Mycolicibacterium smegmatis MSMEG_6220 – Lipoprotein

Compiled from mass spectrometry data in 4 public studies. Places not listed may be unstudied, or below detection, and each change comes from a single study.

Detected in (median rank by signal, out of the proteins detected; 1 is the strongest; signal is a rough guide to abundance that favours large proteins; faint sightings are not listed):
- cultured cells  no. 1800 of 3600 (4 studies, 1200 to 2500)

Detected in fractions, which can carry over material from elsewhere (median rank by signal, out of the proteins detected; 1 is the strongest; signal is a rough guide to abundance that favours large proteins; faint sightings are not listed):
- cultured cells, ribosomes  no. 490 of 3100 (1 study)

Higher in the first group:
- Mycolicibacterium smegmatis MC2 155 cultures grown in 7H9 medium | heat shock 45 °C for 3 h vs 37 °C, wild type | 1.7x (n=3)